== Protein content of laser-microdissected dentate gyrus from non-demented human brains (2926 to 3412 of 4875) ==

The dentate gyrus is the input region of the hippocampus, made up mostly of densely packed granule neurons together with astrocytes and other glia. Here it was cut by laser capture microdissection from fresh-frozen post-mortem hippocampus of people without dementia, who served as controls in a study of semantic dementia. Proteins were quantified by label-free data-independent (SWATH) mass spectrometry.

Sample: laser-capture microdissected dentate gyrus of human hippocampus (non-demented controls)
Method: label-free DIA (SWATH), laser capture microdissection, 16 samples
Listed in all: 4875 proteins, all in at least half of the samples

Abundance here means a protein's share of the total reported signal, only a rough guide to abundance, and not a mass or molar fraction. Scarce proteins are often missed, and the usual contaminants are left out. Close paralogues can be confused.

ITGB8 [P26012]: 35 ppm; CHCHD6 [Q9BRQ6]: 35 ppm; KIFBP [Q96EK5]: 35 ppm; SCFD2 [Q8WU76]: 35 ppm; PRKAA1 [Q13131]: 35 ppm; ARHGEF12 [Q9NZN5]: 35 ppm; TCEAL2 [Q9H3H9]: 35 ppm, seen in 14 of 16; SLC25A24 [Q6NUK1]: 35 ppm, seen in 15 of 16; LDAH [Q9H6V9]: 35 ppm; OXSR1 [O95747]: 35 ppm; FSD1 [Q9BTV5]: 35 ppm; PPIG [Q13427]: 35 ppm; SERPING1 [P05155]: 35 ppm; ITM2C [Q9NQX7]: 35 ppm; NT5C2 [P49902]: 35 ppm; CHGB [P05060]: 35 ppm; GABRA5 [P31644]: 35 ppm; ATP6V1G2 [O95670]: 35 ppm; GSTT2/GSTT2B [P0CG29]: 35 ppm, seen in 12 of 16; MTMR2 [Q13614]: 35 ppm, seen in 14 of 16; PNPLA8 [Q9NP80]: 35 ppm.
MTFR1L [Q9H019]: 35 ppm; CACNA1B [Q00975]: 35 ppm; ENTPD6 [O75354]: 35 ppm; SCRN2 [Q96FV2]: 35 ppm; GOLT1B [Q9Y3E0]: 34 ppm; LSM14A [Q8ND56]: 34 ppm, seen in 15 of 16; ANKRD17/ANKHD1 [O75179]: 34 ppm; GTPBP4 [Q9BZE4]: 34 ppm, seen in 15 of 16; STRN4 [Q9NRL3]: 34 ppm; RAD21 [O60216]: 34 ppm; GATAD2B [Q8WXI9]: 34 ppm; SLIRP [Q9GZT3]: 34 ppm, seen in 13 of 16; CUTC [Q9NTM9]: 34 ppm; ZFYVE21 [Q9BQ24]: 34 ppm, seen in 15 of 16; UNC119 [Q13432]: 34 ppm, seen in 11 of 16; GNL3 [Q9BVP2]: 34 ppm, seen in 15 of 16; GRM1 [Q13255]: 34 ppm; AP3M1 [Q9Y2T2]: 34 ppm; CLIP1 [P30622]: 34 ppm; MAP3K20 [Q9NYL2]: 34 ppm, seen in 15 of 16; PELO [Q9BRX2]: 34 ppm.
DAGLA [Q9Y4D2]: 34 ppm; PUDP [Q08623]: 34 ppm; ZNF512 [Q96ME7]: 34 ppm; NUP188 [Q5SRE5]: 34 ppm; MYCBP2 [O75592]: 34 ppm; WDR48 [Q8TAF3]: 34 ppm; SERPINB9 [P50453]: 34 ppm; BCAP29 [Q9UHQ4]: 34 ppm; SH3GLB1 [Q9Y371]: 34 ppm; NSMF [Q6X4W1]: 34 ppm; LAS1L [Q9Y4W2]: 34 ppm, seen in 15 of 16; DNAJB14 [Q8TBM8]: 34 ppm; PIK3C3 [Q8NEB9]: 34 ppm; TSNAX [Q99598]: 34 ppm; SHC3 [Q92529]: 34 ppm; PCBD1 [P61457]: 34 ppm, seen in 15 of 16; RHOG [P84095]: 34 ppm; BNIP1 [Q12981]: 34 ppm; DCUN1D5 [Q9BTE7]: 34 ppm; JPH4 [Q96JJ6]: 34 ppm, seen in 15 of 16; DNAJB1 [P25685]: 34 ppm.
GET1 [O00258]: 34 ppm; ACSS3 [Q9H6R3]: 33 ppm; MRPL21 [Q7Z2W9]: 33 ppm, seen in 14 of 16; SMYD5 [Q6GMV2]: 33 ppm; MRPL19 [P49406]: 33 ppm; RABL2A/RABL2B [Q9UBK7]: 33 ppm; UXS1 [Q8NBZ7]: 33 ppm, seen in 15 of 16; RMND1 [Q9NWS8]: 33 ppm; CDC40 [O60508]: 33 ppm, seen in 15 of 16; ESYT2 [A0FGR8]: 33 ppm; SERPINE2 [P07093]: 33 ppm; GABRA1 [P14867]: 33 ppm; RRAS/RRAS2 [P10301]: 33 ppm; MAD1L1 [Q9Y6D9]: 33 ppm; PRKCI [P41743]: 33 ppm; INTS3 [Q68E01]: 33 ppm; HSPBP1 [Q9NZL4]: 33 ppm; PRKAG2 [Q9UGJ0]: 33 ppm; AARS2 [Q5JTZ9]: 33 ppm; ZEB2 [O60315]: 33 ppm, seen in 15 of 16; DMXL1 [Q9Y485]: 33 ppm.
SARM1 [Q6SZW1]: 33 ppm; PITRM1 [Q5JRX3]: 33 ppm; SMPD3 [Q9NY59]: 33 ppm; SAR1B [Q9Y6B6]: 33 ppm; HMGB3 [O15347]: 33 ppm; LCLAT1 [Q6UWP7]: 33 ppm; POLDIP3 [Q9BY77]: 33 ppm; LRRC8A [Q8IWT6]: 33 ppm; IGBP1 [P78318]: 33 ppm; TPM4 [P67936]: 33 ppm; SH2D5 [Q6ZV89]: 33 ppm; UFSP2 [Q9NUQ7]: 33 ppm; PCNA [P12004]: 33 ppm; LARP4B [Q92615]: 33 ppm; CAMSAP2 [Q08AD1]: 33 ppm; JAM2 [P57087]: 33 ppm; EIF1 [P41567]: 33 ppm; HECTD1 [Q9ULT8]: 32 ppm; LCP1 [P13796]: 32 ppm; COG7 [P83436]: 32 ppm; IDS [P22304]: 32 ppm.
SLMAP [Q14BN4]: 32 ppm, seen in 15 of 16; DZIP3 [Q86Y13]: 32 ppm, seen in 15 of 16; YTHDC1 [Q96MU7]: 32 ppm, seen in 15 of 16; NAB2 [Q15742]: 32 ppm, seen in 15 of 16; CPNE2 [Q96FN4]: 32 ppm, seen in 15 of 16; BAX [Q07812]: 32 ppm; ATCAY [Q86WG3]: 32 ppm; SELENOH [Q8IZQ5]: 32 ppm, seen in 15 of 16; GABRB2 [P47870]: 32 ppm; RBM3 [P98179]: 32 ppm; CPT1C [Q8TCG5]: 32 ppm; PLXNA1 [Q9UIW2]: 32 ppm; HERC1 [Q15751]: 32 ppm; SLC44A1 [Q8WWI5]: 32 ppm; BOP1 [Q14137]: 32 ppm, seen in 15 of 16; DCUN1D1 [Q96GG9]: 32 ppm; GALE [Q14376]: 32 ppm; FAF1 [Q9UNN5]: 32 ppm; HDDC2 [Q7Z4H3]: 32 ppm; RABGEF1 [Q9UJ41]: 32 ppm; USP47 [Q96K76]: 32 ppm.
TMEM87A [Q8NBN3]: 32 ppm, seen in 15 of 16; PLXNB2 [O15031]: 32 ppm; MAN2A2 [P49641]: 32 ppm; BRD4 [O60885]: 32 ppm; PPP1R21 [Q6ZMI0]: 32 ppm; TMEM160 [Q9NX00]: 32 ppm; FYN [P06241]: 32 ppm; RUFY1 [Q96T51]: 32 ppm; NAT8L [Q8N9F0]: 32 ppm; WDR45 [Q9Y484]: 32 ppm; TMEM130 [Q8N3G9]: 32 ppm; RAB31 [Q13636]: 32 ppm; SNX30 [Q5VWJ9]: 32 ppm; CBR4 [Q8N4T8]: 32 ppm; DUT [P33316]: 32 ppm; ZNF292 [O60281]: 32 ppm, seen in 10 of 16; DNAJC10 [Q8IXB1]: 32 ppm; SDHC [Q99643]: 32 ppm; COQ10B [Q9H8M1]: 32 ppm; HSPA14 [Q0VDF9]: 32 ppm, seen in 15 of 16; LRSAM1 [Q6UWE0]: 32 ppm.
CAMKK2 [Q96RR4]: 32 ppm; MAP3K5 [Q99683]: 32 ppm; KPNA1 [P52294]: 32 ppm; MAGED2 [Q9UNF1]: 32 ppm; METTL14 [Q9HCE5]: 32 ppm, seen in 15 of 16; RASGRP1 [O95267]: 32 ppm, seen in 15 of 16; CBL [P22681]: 32 ppm; USP4 [Q13107]: 31 ppm, seen in 15 of 16; PITPNC1 [Q9UKF7]: 31 ppm; ELOC [Q15369]: 31 ppm, seen in 15 of 16; MAP6D1 [Q9H9H5]: 31 ppm, seen in 15 of 16; GCC1 [Q96CN9]: 31 ppm, seen in 12 of 16; FAM8A1 [Q9UBU6]: 31 ppm, seen in 15 of 16; UCKL1 [Q9NWZ5]: 31 ppm; FGFR3 [P22607]: 31 ppm; UROD [P06132]: 31 ppm; BLTP3B [A0JNW5]: 31 ppm; PPP1R9B [Q96SB3]: 31 ppm; PSMG1 [O95456]: 31 ppm; UMPS [P11172]: 31 ppm; UQCC1 [Q9NVA1]: 31 ppm.
MAGI2 [Q86UL8]: 31 ppm; BCAS2 [O75934]: 31 ppm, seen in 15 of 16; MYL6B [P14649]: 31 ppm; STXBP5L [Q9Y2K9]: 31 ppm; DIS3L2 [Q8IYB7]: 31 ppm; ADSL [P30566]: 31 ppm; FBXO21 [O94952]: 31 ppm; TRRAP [Q9Y4A5]: 31 ppm; ASTN1 [O14525]: 31 ppm; PALLD [Q8WX93]: 31 ppm; LMTK3 [Q96Q04]: 31 ppm; WDR45B [Q5MNZ6]: 31 ppm, seen in 15 of 16; CLVS1 [Q8IUQ0]: 31 ppm; PRXL2B [Q8TBF2]: 31 ppm; MYG1 [Q9HB07]: 31 ppm; ASPHD2 [Q6ICH7]: 31 ppm; HBS1L [Q9Y450]: 31 ppm; SMYD3 [Q9H7B4]: 31 ppm; MTAP [Q13126]: 31 ppm; TXNRD2 [Q9NNW7]: 31 ppm; TNKS1BP1 [Q9C0C2]: 31 ppm.
COG8 [Q96MW5]: 31 ppm; TMEM245 [Q9H330]: 31 ppm, seen in 15 of 16; ASAP1 [Q9ULH1]: 31 ppm; FBXO38 [Q6PIJ6]: 31 ppm; AFDN [P55196]: 31 ppm; IRS2 [Q9Y4H2]: 31 ppm; UBFD1 [O14562]: 31 ppm; RBSN [Q9H1K0]: 31 ppm; COG5 [Q9UP83]: 30 ppm; KCNMA1 [Q12791]: 30 ppm; SMARCD3 [Q6STE5]: 30 ppm; PGBD5 [Q8N414]: 30 ppm; COG2 [Q14746]: 30 ppm, seen in 15 of 16; CD2BP2 [O95400]: 30 ppm, seen in 15 of 16; DDI2 [Q5TDH0]: 30 ppm; CLPTM1 [O96005]: 30 ppm; IPO9 [Q96P70]: 30 ppm; NUDT16L1 [Q9BRJ7]: 30 ppm; SAP30BP [Q9UHR5]: 30 ppm; MROH1 [Q8NDA8]: 30 ppm; WIPF3 [A6NGB9]: 30 ppm.
REXO2 [Q9Y3B8]: 30 ppm, seen in 15 of 16; TBC1D13 [Q9NVG8]: 30 ppm; SLC25A42 [Q86VD7]: 30 ppm; VPS36 [Q86VN1]: 30 ppm; METAP2 [P50579]: 30 ppm; NLGN4X/NLGN4Y [Q8N0W4]: 30 ppm; SLC27A1 [Q6PCB7]: 30 ppm; OSBPL11 [Q9BXB4]: 30 ppm; NAA10 [P41227]: 30 ppm; SYT7 [O43581]: 30 ppm; UNC13A [Q9UPW8]: 30 ppm; AKR7A3 [O95154]: 30 ppm; RPF2 [Q9H7B2]: 30 ppm; COG3 [Q96JB2]: 30 ppm, seen in 15 of 16; PPP4R3B/PPP4R3A [Q5MIZ7]: 30 ppm, seen in 15 of 16; RNF214 [Q8ND24]: 30 ppm; VPS35L [Q7Z3J2]: 30 ppm; METTL26 [Q96S19]: 30 ppm; KCNQ2 [O43526]: 30 ppm; PNMA8A [Q86V59]: 30 ppm, seen in 15 of 16; PPP2R5A [Q15172]: 30 ppm.
BAZ1B [Q9UIG0]: 30 ppm; CNOT9 [Q92600]: 30 ppm; PUS1 [Q9Y606]: 30 ppm; PARVA [Q9NVD7]: 30 ppm, seen in 15 of 16; ANO10 [Q9NW15]: 30 ppm, seen in 15 of 16; BPHL [Q86WA6]: 30 ppm; EIF2A [Q9BY44]: 30 ppm; ATXN2 [Q99700]: 30 ppm; PSMD10 [O75832]: 30 ppm; SETD7 [Q8WTS6]: 30 ppm; CRNKL1 [Q9BZJ0]: 30 ppm; PNPLA7 [Q6ZV29]: 30 ppm, seen in 15 of 16; STAT3 [P40763]: 30 ppm; SEC16A [O15027]: 30 ppm; NPC1 [O15118]: 30 ppm; NMNAT3 [Q96T66]: 30 ppm; MORC3 [Q14149]: 30 ppm; NOP2 [P46087]: 30 ppm, seen in 15 of 16; DIP2A/DIP2C [Q14689]: 30 ppm; FRY [Q5TBA9]: 30 ppm; GGA3 [Q9NZ52]: 30 ppm.
SYT11 [Q9BT88]: 30 ppm, seen in 14 of 16; SYN3 [O14994]: 29 ppm; VAMP4 [O75379]: 29 ppm, seen in 15 of 16; CDH20 [Q9HBT6]: 29 ppm; STARD7 [Q9NQZ5]: 29 ppm; HEBP1 [Q9NRV9]: 29 ppm; MOB4 [Q9Y3A3]: 29 ppm; THTPA [Q9BU02]: 29 ppm, seen in 14 of 16; UBAC1 [Q9BSL1]: 29 ppm; IST1 [P53990]: 29 ppm; MRPL24 [Q96A35]: 29 ppm, seen in 15 of 16; LMBRD2 [Q68DH5]: 29 ppm; PDLIM5 [Q96HC4]: 29 ppm; GOLGA5 [Q8TBA6]: 29 ppm; LUC7L3 [O95232]: 29 ppm; PCNT [O95613]: 29 ppm; TSPYL4 [Q9UJ04]: 29 ppm; BCAM [P50895]: 29 ppm; CTNND1 [O60716]: 29 ppm; GAN [Q9H2C0]: 29 ppm; PDCD11 [Q14690]: 29 ppm, seen in 15 of 16.
NDEL1 [Q9GZM8]: 29 ppm; DDX50 [Q9BQ39]: 29 ppm; CACNB1 [Q02641]: 29 ppm; RAVER1 [Q8IY67]: 29 ppm, seen in 15 of 16; PITPNB [P48739]: 29 ppm; PDK1 [Q15118]: 29 ppm; MRPL4 [Q9BYD3]: 29 ppm; ASH2L [Q9UBL3]: 29 ppm, seen in 15 of 16; NFU1 [Q9UMS0]: 29 ppm; ICAM1 [P05362]: 29 ppm, seen in 12 of 16; ZC2HC1A [Q96GY0]: 29 ppm; NT5C [Q8TCD5]: 29 ppm, seen in 15 of 16; LSG1 [Q9H089]: 29 ppm, seen in 14 of 16; HECTD3 [Q5T447]: 29 ppm; BAG5 [Q9UL15]: 29 ppm; ATAT1 [Q5SQI0]: 29 ppm; DFFA [O00273]: 29 ppm; IWS1 [Q96ST2]: 29 ppm, seen in 15 of 16; PIK3R4 [Q99570]: 29 ppm; PLCG1 [P19174]: 29 ppm; GUCY1A1 [Q02108]: 29 ppm.
RMDN1 [Q96DB5]: 29 ppm; METAP1 [P53582]: 29 ppm; PPIL3 [Q9H2H8]: 29 ppm; AP3B1 [O00203]: 29 ppm; NEDD8 [Q15843]: 29 ppm; DHX36 [Q9H2U1]: 29 ppm; RABGGTB [P53611]: 29 ppm; IGHA1 [P01876]: 28 ppm, seen in 14 of 16; PTPRE [P23469]: 28 ppm; CIAPIN1 [Q6FI81]: 28 ppm; PANK2 [Q9BZ23]: 28 ppm; RHOT2 [Q8IXI1]: 28 ppm; INTS1 [Q8N201]: 28 ppm, seen in 15 of 16; COQ5 [Q5HYK3]: 28 ppm; METTL16 [Q86W50]: 28 ppm, seen in 14 of 16; PPM1A [P35813]: 28 ppm; PARVB/PARVA [Q9HBI1]: 28 ppm; PEAK1 [Q9H792]: 28 ppm, seen in 14 of 16; GTF2B [Q00403]: 28 ppm, seen in 15 of 16; CACNA1E [Q15878]: 28 ppm, seen in 15 of 16; MACO1 [Q8N5G2]: 28 ppm, seen in 12 of 16.
MIX23 [Q4VC31]: 28 ppm; VPS13C [Q709C8]: 28 ppm; NDRG1 [Q92597]: 28 ppm; HEATR1 [Q9H583]: 28 ppm, seen in 15 of 16; CHD5 [Q8TDI0]: 28 ppm, seen in 15 of 16; KDM3B [Q7LBC6]: 28 ppm, seen in 12 of 16; HECTD4 [Q9Y4D8]: 28 ppm; POLR1C [O15160]: 28 ppm; GIGYF2 [Q6Y7W6]: 28 ppm; BUD31 [P41223]: 28 ppm; KLHL42 [Q9P2K6]: 28 ppm; KCTD21 [Q4G0X4]: 28 ppm, seen in 15 of 16; PHF20L1 [A8MW92]: 28 ppm, seen in 15 of 16; WDR12 [Q9GZL7]: 28 ppm, seen in 15 of 16; CAPN5 [O15484]: 28 ppm; MRPS2 [Q9Y399]: 28 ppm; ATL3 [Q6DD88]: 28 ppm; SNX15 [Q9NRS6]: 28 ppm, seen in 10 of 16; NEIL2 [Q969S2]: 28 ppm; IFT27 [Q9BW83]: 28 ppm; RALGAPB [Q86X10]: 28 ppm.
STK38L [Q9Y2H1]: 28 ppm, seen in 15 of 16; REPS1 [Q96D71]: 28 ppm; VPS8 [Q8N3P4]: 28 ppm; CNTN2 [Q02246]: 28 ppm, seen in 15 of 16; IQGAP1 [P46940]: 28 ppm; CTPS1 [P17812]: 28 ppm; TMEM106B [Q9NUM4]: 28 ppm; PRRT1 [Q99946]: 28 ppm; ADAM23 [O75077]: 28 ppm; PAXX [Q9BUH6]: 28 ppm, seen in 15 of 16; MOCS2 [O96007]: 28 ppm; COPS8 [Q99627]: 28 ppm, seen in 15 of 16; RFTN2 [Q52LD8]: 28 ppm; PEX11B [O96011]: 28 ppm; MAN2C1 [Q9NTJ4]: 28 ppm; DHCR24 [Q15392]: 28 ppm, seen in 14 of 16; TBL3 [Q12788]: 28 ppm, seen in 15 of 16; VPS39 [Q96JC1]: 28 ppm; CYBB [P04839]: 28 ppm, seen in 12 of 16; TRIP12 [Q14669]: 28 ppm; RIMS1 [Q86UR5]: 28 ppm.
DDX47 [Q9H0S4]: 28 ppm; INTS5 [Q6P9B9]: 28 ppm, seen in 15 of 16; SLC12A2 [P55011]: 27 ppm; MTMR7 [Q9Y216]: 27 ppm, seen in 15 of 16; COL18A1 [P39060]: 27 ppm; F8A1 [P23610]: 27 ppm; B4GALNT1 [Q00973]: 27 ppm, seen in 15 of 16; DTX3 [Q8N9I9]: 27 ppm; IGLC2/IGLC3 [P0DOY2]: 27 ppm, seen in 15 of 16; JAKMIP1 [Q96N16]: 27 ppm, seen in 15 of 16; NAA30 [Q147X3]: 27 ppm, seen in 15 of 16; TMEM63B [Q5T3F8]: 27 ppm; ERC2 [O15083]: 27 ppm; CCSAP [Q6IQ19]: 27 ppm, seen in 15 of 16; TMX2 [Q9Y320]: 27 ppm; CLPTM1L [Q96KA5]: 27 ppm; CCDC91 [Q7Z6B0]: 27 ppm; DNAJC16 [Q9Y2G8]: 27 ppm; NF1 [P21359]: 27 ppm; FHIT [P49789]: 27 ppm; DHX57 [Q6P158]: 27 ppm, seen in 15 of 16.
ASL [P04424]: 27 ppm, seen in 14 of 16; KLC2 [Q9H0B6]: 27 ppm; SPG7 [Q9UQ90]: 27 ppm; MRPL58 [Q14197]: 27 ppm; CRBN [Q96SW2]: 27 ppm; TRAPPC1 [Q9Y5R8]: 27 ppm; CYLD [Q9NQC7]: 27 ppm; MKRN2 [Q9H000]: 27 ppm; FUNDC2 [Q9BWH2]: 27 ppm; AACS [Q86V21]: 27 ppm; SCAF8 [Q9UPN6]: 27 ppm, seen in 13 of 16; RDH13 [Q8NBN7]: 27 ppm; SCRN3 [Q0VDG4]: 27 ppm; PLGRKT [Q9HBL7]: 27 ppm; RAB3B [P20337]: 27 ppm; ZER1 [Q7Z7L7]: 27 ppm; GALNT2 [Q10471]: 27 ppm; ARIH1 [Q9Y4X5]: 27 ppm; GTF3C1 [Q12789]: 27 ppm, seen in 15 of 16; GOLGB1 [Q14789]: 27 ppm; PIGU [Q9H490]: 27 ppm, seen in 15 of 16.
CLCN7 [P51798]: 27 ppm; PPIP5K1 [Q6PFW1]: 27 ppm; ATP1B3 [P54709]: 27 ppm; ASNS [P08243]: 27 ppm, seen in 14 of 16; RBBP7 [Q16576]: 27 ppm; ITGB4 [P16144]: 27 ppm; RPS26 [P62854]: 27 ppm, seen in 15 of 16; PCID2 [Q5JVF3]: 27 ppm; ATE1 [O95260]: 27 ppm; SIK3 [Q9Y2K2]: 27 ppm; NECTIN2 [Q92692]: 27 ppm, seen in 15 of 16; NRXN2 [Q9P2S2]: 27 ppm, seen in 15 of 16; STX16 [O14662]: 27 ppm; STK11IP [Q8N1F8]: 27 ppm; NLGN3 [Q9NZ94]: 27 ppm; MLYCD [O95822]: 27 ppm; INTS10 [Q9NVR2]: 26 ppm, seen in 15 of 16; VRK1 [Q99986]: 26 ppm, seen in 15 of 16; ELP1 [O95163]: 26 ppm; CA4 [P22748]: 26 ppm; EXOC1 [Q9NV70]: 26 ppm.
SNPH [O15079]: 26 ppm; RAB8B [Q92930]: 26 ppm; CTH [P32929]: 26 ppm; LARP7 [Q4G0J3]: 26 ppm, seen in 15 of 16; PLEKHB1 [Q9UF11]: 26 ppm; CLYBL [Q8N0X4]: 26 ppm, seen in 14 of 16; MTM1 [Q13496]: 26 ppm; HDGFL2 [Q7Z4V5]: 26 ppm; SMARCA1 [P28370]: 26 ppm; CPNE5 [Q9HCH3]: 26 ppm; NDUFAF4 [Q9P032]: 26 ppm; ERCC2 [P18074]: 26 ppm; NAAA [Q02083]: 26 ppm, seen in 15 of 16; AAMP [Q13685]: 26 ppm; PRPF39 [Q86UA1]: 26 ppm, seen in 15 of 16; VEZT [Q9HBM0]: 26 ppm, seen in 15 of 16; DGAT1 [O75907]: 26 ppm; GRAMD1B [Q3KR37]: 26 ppm, seen in 15 of 16; CAD [P27708]: 26 ppm; MRPS27 [Q92552]: 26 ppm; SF1 [Q15637]: 26 ppm.
F3 [P13726]: 26 ppm, seen in 14 of 16; LAMA2 [P24043]: 26 ppm; REEP2 [Q9BRK0]: 26 ppm; SERPINF1 [P36955]: 26 ppm; ADAM11 [O75078]: 26 ppm; MRTO4 [Q9UKD2]: 26 ppm, seen in 13 of 16; ST8SIA3 [O43173]: 26 ppm, seen in 15 of 16; FHIP1B [Q8N612]: 26 ppm, seen in 15 of 16; Mgu [P10746]: 26 ppm; ATP6V0D2 [Q8N8Y2]: 26 ppm; DDX27 [Q96GQ7]: 26 ppm, seen in 15 of 16; PARN [O95453]: 26 ppm, seen in 15 of 16; ARHGDIB [P52566]: 26 ppm; TUBGCP3 [Q96CW5]: 26 ppm, seen in 15 of 16; NDUFAF7 [Q7L592]: 26 ppm; ATP2C1 [P98194]: 26 ppm; TINAGL1 [Q9GZM7]: 26 ppm; AMER2 [Q8N7J2]: 26 ppm; DAP3 [P51398]: 26 ppm; TNPO3 [Q9Y5L0]: 26 ppm; TTC39C [Q8N584]: 26 ppm.
HMG20A [Q9NP66]: 26 ppm; WDR91 [A4D1P6]: 25 ppm; PIR [O00625]: 25 ppm; CDS1 [Q92903]: 25 ppm; LRRC4B [Q9NT99]: 25 ppm; MRPL12 [P52815]: 25 ppm; OSGEP [Q9NPF4]: 25 ppm; TBC1D5 [Q92609]: 25 ppm; ZW10 [O43264]: 25 ppm; GIPC1 [O14908]: 25 ppm; COMMD4 [Q9H0A8]: 25 ppm; TRMT2A [Q8IZ69]: 25 ppm; ABCD3 [P28288]: 25 ppm; ITPKA [P23677]: 25 ppm; CDK17 [Q00537]: 25 ppm; GLTP [Q9NZD2]: 25 ppm; GTF2H4 [Q92759]: 25 ppm, seen in 15 of 16; UBR7 [Q8N806]: 25 ppm, seen in 15 of 16; LACTB [P83111]: 25 ppm; WDR33 [Q9C0J8]: 25 ppm, seen in 13 of 16; SIDT2 [Q8NBJ9]: 25 ppm.
ODR4 [Q5SWX8]: 25 ppm; PPP2R2B [Q00005]: 25 ppm; ZMYND8 [Q9ULU4]: 25 ppm, seen in 15 of 16; BCKDK [O14874]: 25 ppm.